# Mus musculus Adgrg6 (Adhesion G-protein coupled receptor G6)

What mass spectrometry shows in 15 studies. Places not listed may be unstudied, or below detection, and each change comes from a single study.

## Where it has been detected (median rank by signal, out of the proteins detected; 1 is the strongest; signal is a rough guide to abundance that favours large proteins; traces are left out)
  blood plasma: rank 1000 of 2400 (1 study)
  mast cells: rank 2800 of 6600 (1 study)
  embryonic fibroblasts: rank 3800 of 7900 (2 studies, 3200 to 4400)
  mIMCD3 cells: rank 3300 of 5400 (1 study)
  lung: rank 4700 of 9400 (2 studies, 4600 to 4800)
  podocytes: rank 4900 of 7400 (1 study)
  pancreatic cancer cells: rank 4800 of 7100 (1 study)

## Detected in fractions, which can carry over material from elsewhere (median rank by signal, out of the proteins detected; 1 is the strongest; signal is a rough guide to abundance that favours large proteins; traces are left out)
  embryonic fibroblasts, cell surface: rank 110 of 570 (1 study)
  9091 pancreatic cancer cells, culture medium: rank 520 of 2700 (1 study)
  8661 pancreatic cancer cells, culture medium: rank 580 of 2600 (1 study)

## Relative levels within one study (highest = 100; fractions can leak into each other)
  fractions of 4T1 cells: motile vesicles 100, small extracellular vesicles 24, 2800 g pellet 19, blebbisomes 12, down to large extracellular vesicles 9

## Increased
  cultured primary mouse mast cells | IL-4 vs untreated | 1.7x (n=4)
  cultured primary mouse mast cells | IgE and IL-4 vs untreated | 2.5x (n=4)

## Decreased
  secreted proteins in concentrated culture supernatant of mouse 9091 pancreatic cancer cells | trametinib plus nintedanib (3 days) vs untreated | 2x (n=3)
  secreted proteins in concentrated culture supernatant of mouse 9091 pancreatic cancer cells | trametinib plus nintedanib (7 days) vs untreated | 1.9x (n=3)
  conditioned medium of cultured pancreatic cancer cells derived from KPCP mouse tumors | BB94 vs DMSO | 2.3x (n=3)

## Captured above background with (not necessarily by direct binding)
  lysosomal immunoprecipitates from doxycycline-inducible Cas9 mouse embryonic fibroblasts expressing TMEM192 tags | TMEM192-3xHA Lyso-IP vs TMEM192-2xFlag control IP | 2.4x (n=4)

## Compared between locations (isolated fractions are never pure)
  extracellular vesicles from mouse 4T1 breast cancer cells | MoVes vs small EVs | 4.5x higher (n=3)
  extracellular vesicles from mouse 4T1 breast cancer cells | MoVes vs large EVs | 9.4x higher (n=3)
  Mus musculus nuclear extract | lung vs liver, ZT7 | quantified only in Lung ZT7 (n=3)